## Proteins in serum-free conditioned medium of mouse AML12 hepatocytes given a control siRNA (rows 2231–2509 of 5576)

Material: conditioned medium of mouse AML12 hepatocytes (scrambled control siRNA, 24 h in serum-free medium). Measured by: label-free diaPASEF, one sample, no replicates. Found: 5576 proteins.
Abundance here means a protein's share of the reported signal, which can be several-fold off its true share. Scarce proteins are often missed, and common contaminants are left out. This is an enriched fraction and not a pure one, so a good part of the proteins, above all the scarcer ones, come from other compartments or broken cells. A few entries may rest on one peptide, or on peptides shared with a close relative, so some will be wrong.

| Gene name | Protein name | Abundance (ppm) |
| --- | --- | --- |
| Ikbkg | NF-kappa-B essential modulator | 62 |
| Prorsd1 | Prolyl-tRNA synthetase associated domain-containing protein 1 | 61 |
| Sacm1l | Phosphatidylinositol-3-phosphatase SAC1 | 61 |
| Nt5c3b | 7-methylguanosine phosphate-specific 5'-nucleotidase | 61 |
| Lamtor1 | Ragulator complex protein LAMTOR1 | 61 |
| Kmt2d | Histone-lysine N-methyltransferase 2D | 61 |
| Ddx18 | ATP-dependent RNA helicase DDX18 | 61 |
| Gfus | GDP-L-fucose synthase | 61 |
| Dnph1 | 5-hydroxymethyl-dUMP N-hydrolase | 61 |
| Dok1 | Docking protein 1 | 61 |
| Wdhd1 | WD repeat and HMG-box DNA-binding protein 1 | 61 |
| Naa38 | N-alpha-acetyltransferase 38, NatC auxiliary subunit | 61 |
| Pold1 | DNA polymerase delta catalytic subunit | 61 |
| Hars1 | Histidine--tRNA ligase, cytoplasmic | 61 |
| Mdp1 | Magnesium-dependent phosphatase 1 | 61 |
| Mtf2 | Metal-response element-binding transcription factor 2 | 61 |
| Prkar2a/Prkar2b | cAMP-dependent protein kinase type II-alpha regulatory subunit | 61 |
| Ctdp1 | RNA polymerase II subunit A C-terminal domain phosphatase | 61 |
| Q8VCE4 | Uncharacterized protein C9orf40 homolog | 61 |
| Ift74 | Intraflagellar transport protein 74 homolog | 61 |
| Xrn2 | 5'-3' exoribonuclease 2 | 61 |
| Dmap1 | DNA methyltransferase 1-associated protein 1 | 61 |
| Znrd2 | Protein ZNRD2 | 61 |
| Mad1l1 | Mitotic spindle assembly checkpoint protein MAD1 | 61 |
| Sympk | Symplekin | 61 |
| Ccm2 | Cerebral cavernous malformations protein 2 homolog | 61 |
| Arl2bp | ADP-ribosylation factor-like protein 2-binding protein | 61 |
| Ccdc9b/Ccdc9 | Coiled-coil domain-containing protein 9B | 61 |
| Serpine2 | Glia-derived nexin | 60 |
| Ints12 | Integrator complex subunit 12 | 60 |
| Setd3 | Actin-histidine N-methyltransferase | 60 |
| Chac2 | Putative glutathione-specific gamma-glutamylcyclotransferase 2 | 60 |
| Grid2 | Glutamate receptor ionotropic, delta-2 | 60 |
| Nubp1 | Cytosolic Fe-S cluster assembly factor NUBP1 | 60 |
| Gkap1 | G kinase-anchoring protein 1 | 60 |
| Toe1 | Target of EGR1 protein 1 | 60 |
| Gstm2 | Glutathione S-transferase Mu 2 | 60 |
| Tceal5 | Transcription elongation factor A protein-like 5 | 60 |
| Aamdc | Mth938 domain-containing protein | 60 |
| Scfd1 | Sec1 family domain-containing protein 1 | 60 |
| Smarcd2 | SWI/SNF-related matrix-associated actin-dependent regulator of chromatin subfamily D member 2 | 60 |
| Cx3cl1 | Fractalkine | 60 |
| Zpr1 | Zinc finger protein ZPR1 | 60 |
| Dnajc21 | DnaJ homolog subfamily C member 21 | 60 |
| Chp1 | Calcineurin B homologous protein 1 | 60 |
| Cpn1 | Carboxypeptidase N catalytic chain | 60 |
| Ddi2 | Protein DDI1 homolog 2 | 60 |
| Il4r | Interleukin-4 receptor subunit alpha | 60 |
| Kansl1l | KAT8 regulatory NSL complex subunit 1-like protein | 60 |
| Chd2/Chd1 | Chromodomain-helicase-DNA-binding protein 2 | 60 |
| Rxra/Rxrb/Rxrg | Retinoic acid receptor RXR-alpha | 60 |
| Dglucy | D-glutamate cyclase, mitochondrial | 60 |
| Nup133 | Nuclear pore complex protein Nup133 | 59 |
| Ahcyl2/Ahcyl1 | Putative adenosylhomocysteinase 3 | 59 |
| Iws1 | Protein IWS1 homolog | 59 |
| Timm9 | Mitochondrial import inner membrane translocase subunit Tim9 | 59 |
| Hexb | Beta-hexosaminidase subunit beta | 59 |
| Morc2a | ATPase MORC2A | 59 |
| Ubxn4 | UBX domain-containing protein 4 | 59 |
| Trappc3 | Trafficking protein particle complex subunit 3 | 59 |
| Rbm4/Rbm4b | RNA-binding protein 4 | 59 |
| Lap3 | Cytosol aminopeptidase | 59 |
| Ndufaf2 | NADH dehydrogenase [ubiquinone] 1 alpha subcomplex assembly factor 2 | 59 |
| Igf2bp3 | Insulin-like growth factor 2 mRNA-binding protein 3 | 59 |
| Plaa | Phospholipase A-2-activating protein | 59 |
| Ccs | Copper chaperone for superoxide dismutase | 59 |
| Cbx2 | Chromobox protein homolog 2 | 59 |
| Stxbp3 | Syntaxin-binding protein 3 | 59 |
| Onecut2 | One cut domain family member 2 | 59 |
| Elmo2/Elmo1 | Engulfment and cell motility protein 2 | 59 |
| Tada3 | Transcriptional adapter 3 | 59 |
| Tdrd3 | Tudor domain-containing protein 3 | 59 |
| Serpinb1b/Serpinb1a/Serpini2 | Leukocyte elastase inhibitor B | 59 |
| Golph3 | Golgi phosphoprotein 3 | 58 |
| Il2rg | Cytokine receptor common subunit gamma | 58 |
| Rbbp9 | Serine hydrolase RBBP9 | 58 |
| Kdm5a | Lysine-specific demethylase 5A | 58 |
| Reep3 | Receptor expression-enhancing protein 3 | 58 |
| Zmym4 | Zinc finger MYM-type protein 4 | 58 |
| Mbd2 | Methyl-CpG-binding domain protein 2 | 58 |
| Alad | Delta-aminolevulinic acid dehydratase | 58 |
| Bud31 | Protein BUD31 homolog | 58 |
| Rnf20 | E3 ubiquitin-protein ligase BRE1A | 58 |
| Uri1 | Unconventional prefoldin RPB5 interactor | 58 |
| Mrtfb/Mrtfa | Myocardin-related transcription factor B | 58 |
| Xpnpep1 | Xaa-Pro aminopeptidase 1 | 58 |
| Atp5if1 | ATPase inhibitor, mitochondrial | 58 |
| Ap3b1 | AP-3 complex subunit beta-1 | 58 |
| Rab2a | Ras-related protein Rab-2A | 58 |
| Cep131 | Centrosomal protein of 131 kDa | 58 |
| Ccdc93 | Coiled-coil domain-containing protein 93 | 58 |
| Smad3 | Mothers against decapentaplegic homolog 3 | 58 |
| Kif14 | Kinesin-like protein KIF14 | 58 |
| Pdrg1 | p53 and DNA damage-regulated protein 1 | 58 |
| Tnpo3 | Transportin-3 | 58 |
| Pole3 | DNA polymerase epsilon subunit 3 | 58 |
| Taok3 | Serine/threonine-protein kinase TAO3 | 58 |
| Adam23 | Disintegrin and metalloproteinase domain-containing protein 23 | 58 |
| Samd9l | Sterile alpha motif domain-containing protein 9-like | 58 |
| Tuba3a/Tuba1a | Tubulin alpha-3 chain | 58 |
| Golga3 | Golgin subfamily A member 3 | 58 |
| Crim1 | Cysteine-rich motor neuron 1 protein | 58 |
| Gabarapl1 | Gamma-aminobutyric acid receptor-associated protein-like 1 | 57 |
| Kdm1a | Lysine-specific histone demethylase 1A | 57 |
| Tfam | Transcription factor A, mitochondrial | 57 |
| Mien1 | Migration and invasion enhancer 1 | 57 |
| Tpbg | Trophoblast glycoprotein | 57 |
| Me2 | NAD-dependent malic enzyme, mitochondrial | 57 |
| Sdad1 | Protein SDA1 homolog | 57 |
| Map6 | Microtubule-associated protein 6 | 57 |
| Bid | BH3-interacting domain death agonist | 57 |
| B4galt1 | Beta-1,4-galactosyltransferase 1 | 57 |
| Gpc6 | Glypican-6 | 57 |
| Ythdf3 | YTH domain-containing family protein 3 | 57 |
| Ctbs | Di-N-acetylchitobiase | 57 |
| Kif3a | Kinesin-like protein KIF3A | 57 |
| Fsaf1 | 40S small subunit processome assembly factor 1 | 57 |
| Nhsl3 | NHS-like protein 3 | 57 |
| Pcsk9 | Proprotein convertase subtilisin/kexin type 9 | 57 |
| Yars1 | Tyrosine--tRNA ligase, cytoplasmic | 57 |
| Rnf126 | E3 ubiquitin-protein ligase RNF126 | 57 |
| Polr2h | DNA-directed RNA polymerases I, II, and III subunit RPABC3 | 57 |
| Epb41l5 | Band 4.1-like protein 5 | 57 |
| Pold3 | DNA polymerase delta subunit 3 | 57 |
| Kpna4/Kpna3 | Importin subunit alpha-3 | 57 |
| Bloc1s2 | Biogenesis of lysosome-related organelles complex 1 subunit 2 | 57 |
| Slu7 | Pre-mRNA-splicing factor SLU7 | 57 |
| H1-3 | Histone H1.3 | 57 |
| Polr1c | DNA-directed RNA polymerases I and III subunit RPAC1 | 57 |
| Upf2 | Regulator of nonsense transcripts 2 | 57 |
| Isy1 | Pre-mRNA-splicing factor ISY1 homolog | 56 |
| Pop4 | Ribonuclease P protein subunit p29 | 56 |
| Ankrd17 | Ankyrin repeat domain-containing protein 17 | 56 |
| Ppp4r3a | Serine/threonine-protein phosphatase 4 regulatory subunit 3A | 56 |
| Larp7 | La-related protein 7 | 56 |
| Dbr1 | Lariat debranching enzyme | 56 |
| Cdk11b | Cyclin-dependent kinase 11B | 56 |
| Bcar1 | Breast cancer anti-estrogen resistance protein 1 | 56 |
| Necap1 | Adaptin ear-binding coat-associated protein 1 | 56 |
| Adsl | Adenylosuccinate lyase | 56 |
| Nsa2 | Ribosome biogenesis protein NSA2 homolog | 56 |
| Ralbp1 | RalA-binding protein 1 | 56 |
| Metap1 | Methionine aminopeptidase 1 | 56 |
| Gid8 | Glucose-induced degradation protein 8 homolog | 56 |
| Ino80 | Chromatin-remodeling ATPase INO80 | 56 |
| Plekha6 | Pleckstrin homology domain-containing family A member 6 | 56 |
| Srfbp1 | Serum response factor-binding protein 1 | 56 |
| Nfatc2ip | NFATC2-interacting protein | 56 |
| Gns | N-acetylglucosamine-6-sulfatase | 56 |
| Pgm3 | Phosphoacetylglucosamine mutase | 56 |
| Bud13 | BUD13 homolog | 56 |
| Rpp30 | Ribonuclease P protein subunit p30 | 56 |
| Acads | Short-chain specific acyl-CoA dehydrogenase, mitochondrial | 56 |
| Galnt10 | Polypeptide N-acetylgalactosaminyltransferase 10 | 56 |
| Crem/Atf1 | cAMP-responsive element modulator | 56 |
| Rab21 | Ras-related protein Rab-21 | 56 |
| Gls | Glutaminase kidney isoform, mitochondrial | 56 |
| Ccndbp1 | Cyclin-D1-binding protein 1 | 56 |
| Aco1 | Cytoplasmic aconitate hydratase | 56 |
| Mrfap1 | MORF4 family-associated protein 1 | 56 |
| Vgf | Neurosecretory protein VGF | 56 |
| Bicd2 | Protein bicaudal D homolog 2 | 56 |
| R3hcc1 | R3H and coiled-coil domain-containing protein 1 | 56 |
| Map4k4 | Mitogen-activated protein kinase kinase kinase kinase 4 | 56 |
| Tial1 | Nucleolysin TIAR | 56 |
| Nek1 | Serine/threonine-protein kinase Nek1 | 56 |
| Anxa6 | Annexin A6 | 55 |
| Llph | Protein LLP homolog | 55 |
| Rab5a | Ras-related protein Rab-5A | 55 |
| Bud23 | 18S rRNA (guanine-N(7))-methyltransferase | 55 |
| Prpf31 | U4/U6 small nuclear ribonucleoprotein Prp31 | 55 |
| Lzts2 | Leucine zipper putative tumor suppressor 2 | 55 |
| Fez2 | Fasciculation and elongation protein zeta-2 | 55 |
| Lig3 | DNA ligase 3 | 55 |
| Terf2 | Telomeric repeat-binding factor 2 | 55 |
| Rps19bp1 | Active regulator of SIRT1 | 55 |
| Cul3 | Cullin-3 | 55 |
| Faf1 | FAS-associated factor 1 | 55 |
| Nop10 | H/ACA ribonucleoprotein complex subunit 3 | 55 |
| Fbxo7 | F-box only protein 7 | 55 |
| Iscu | Iron-sulfur cluster assembly enzyme ISCU | 55 |
| Rnf25 | E3 ubiquitin-protein ligase RNF25 | 55 |
| Aup1 | Lipid droplet-regulating VLDL assembly factor AUP1 | 55 |
| Hyi | Putative hydroxypyruvate isomerase | 55 |
| Atp6v1a | V-type proton ATPase catalytic subunit A | 55 |
| Ablim2 | Actin-binding LIM protein 2 | 55 |
| Tmem132a | Transmembrane protein 132A | 55 |
| Jrk | Jerky protein | 55 |
| Cbr1 | Carbonyl reductase [NADPH] 1 | 54 |
| Klc1 | Kinesin light chain 1 | 54 |
| Fermt1 | Fermitin family homolog 1 | 54 |
| B4galt5 | Beta-1,4-galactosyltransferase 5 | 54 |
| Exosc1 | Exosome complex component CSL4 | 54 |
| Memo1 | Protein MEMO1 | 54 |
| Hccs | Holocytochrome c-type synthase | 54 |
| Asap2 | Arf-GAP with SH3 domain, ANK repeat and PH domain-containing protein 2 | 54 |
| Afg2a | ATPase family gene 2 protein homolog A | 54 |
| Mbtps1 | Membrane-bound transcription factor site-1 protease | 54 |
| Paxbp1 | PAX3- and PAX7-binding protein 1 | 54 |
| Rad23a/Rad23b | UV excision repair protein RAD23 homolog A | 54 |
| Dennd1a | DENN domain-containing protein 1A | 54 |
| Paip1 | Polyadenylate-binding protein-interacting protein 1 | 54 |
| Cc2d1b | Coiled-coil and C2 domain-containing protein 1B | 54 |
| Thsd7a | Thrombospondin type-1 domain-containing protein 7A | 54 |
| Ncoa5 | Nuclear receptor coactivator 5 | 54 |
| Gsdmd | Gasdermin-D | 54 |
| Ddx50 | ATP-dependent RNA helicase DDX50 | 54 |
| Dync1li2 | Cytoplasmic dynein 1 light intermediate chain 2 | 54 |
| Usp19 | Ubiquitin carboxyl-terminal hydrolase 19 | 54 |
| Acadl | Long-chain specific acyl-CoA dehydrogenase, mitochondrial | 54 |
| Ptpn1 | Tyrosine-protein phosphatase non-receptor type 1 | 54 |
| Ppif | Peptidyl-prolyl cis-trans isomerase F, mitochondrial | 54 |
| Aida | Axin interactor, dorsalization-associated protein | 54 |
| Dctn4 | Dynactin subunit 4 | 54 |
| Bltp3b | Bridge-like lipid transfer protein family member 3B | 54 |
| Rbm20 | RNA-binding protein 20 | 54 |
| Manba | Beta-mannosidase | 54 |
| Oat | Ornithine aminotransferase, mitochondrial | 54 |
| Rps6kb2 | Ribosomal protein S6 kinase beta-2 | 54 |
| Abi2 | Abl interactor 2 | 54 |
| Pex19 | Peroxisomal biogenesis factor 19 | 54 |
| Mvp | Major vault protein | 54 |
| Fgfr2 | Fibroblast growth factor receptor 2 | 54 |
| Eif1ad | Probable RNA-binding protein EIF1AD | 53 |
| Rab18 | Ras-related protein Rab-18 | 53 |
| Uba3 | NEDD8-activating enzyme E1 catalytic subunit | 53 |
| Tut4 | Terminal uridylyltransferase 4 | 53 |
| Smn1 | Survival motor neuron protein | 53 |
| Cstf2t | Cleavage stimulation factor subunit 2 tau variant | 53 |
| Setd2 | Histone-lysine N-methyltransferase SETD2 | 53 |
| Uba5 | Ubiquitin-like modifier-activating enzyme 5 | 53 |
| Csnk2b | Casein kinase II subunit beta | 53 |
| Plekha7 | Pleckstrin homology domain-containing family A member 7 | 53 |
| Acadm | Medium-chain specific acyl-CoA dehydrogenase, mitochondrial | 53 |
| Exosc10 | Exosome complex component 10 | 53 |
| Pgrmc2 | Membrane-associated progesterone receptor component 2 | 53 |
| Necap2 | Adaptin ear-binding coat-associated protein 2 | 53 |
| Dhx8 | ATP-dependent RNA helicase DHX8 | 53 |
| Fkbp5 | Peptidyl-prolyl cis-trans isomerase FKBP5 | 53 |
| Polr2i | DNA-directed RNA polymerase II subunit RPB9 | 53 |
| Niban1 | Protein Niban 1 | 53 |
| Adprh | ADP-ribosylhydrolase ARH1 | 53 |
| Nit2 | Omega-amidase NIT2 | 53 |
| Palld | Palladin | 53 |
| Impa1 | Inositol monophosphatase 1 | 53 |
| Acot1 | Acyl-coenzyme A thioesterase 1 | 53 |
| Q80X32 | UPF0461 protein C5orf24 homolog | 53 |
| Cit | Citron Rho-interacting kinase | 53 |
| Rab34 | Ras-related protein Rab-34 | 53 |
| Dock1 | Dedicator of cytokinesis protein 1 | 53 |
| Scly | Selenocysteine lyase | 53 |
| Klhdc4 | Kelch domain-containing protein 4 | 53 |
| Dtymk | Thymidylate kinase | 53 |
| Rimoc1 | RAB7A-interacting MON1-CCZ1 complex subunit 1 | 53 |
| Dnajc17 | DnaJ homolog subfamily C member 17 | 53 |
| Anapc13 | Anaphase-promoting complex subunit 13 | 52 |
| Jph4 | Junctophilin-4 | 52 |
| Casc3 | Protein CASC3 | 52 |
| Rrp15 | RRP15-like protein | 52 |
| Sap130 | Histone deacetylase complex subunit SAP130 | 52 |
| Trip12 | E3 ubiquitin-protein ligase TRIP12 | 52 |
| Map1lc3b | Microtubule-associated protein 1 light chain 3 beta | 52 |
| Pum3 | Pumilio homolog 3 | 52 |
| Septin6 | Septin-6 | 52 |
| Hsd17b4 | Peroxisomal multifunctional enzyme type 2 | 52 |
| Kif3b | Kinesin-like protein KIF3B | 52 |
| Med30 | Mediator of RNA polymerase II transcription subunit 30 | 52 |
| Csrp2 | Cysteine and glycine-rich protein 2 | 52 |
| Luzp1 | Leucine zipper protein 1 | 52 |
| Mbd3 | Methyl-CpG-binding domain protein 3 | 52 |
| Srpk1 | SRSF protein kinase 1 | 52 |
| Psmd12 | 26S proteasome non-ATPase regulatory subunit 12 | 52 |
| Bdnf | Neurotrophic factor BDNF precursor form | 52 |
| Eif1b | Eukaryotic translation initiation factor 1b | 52 |
| Lyplal1 | Lysophospholipase-like protein 1 | 52 |
| Pdia6 | Protein disulfide-isomerase A6 | 52 |
| Meaf6 | Chromatin modification-related protein MEAF6 | 52 |
| Shroom2/Shroom4/Shroom3 | Protein Shroom2 | 52 |
| Ttc38 | Tetratricopeptide repeat protein 38 | 52 |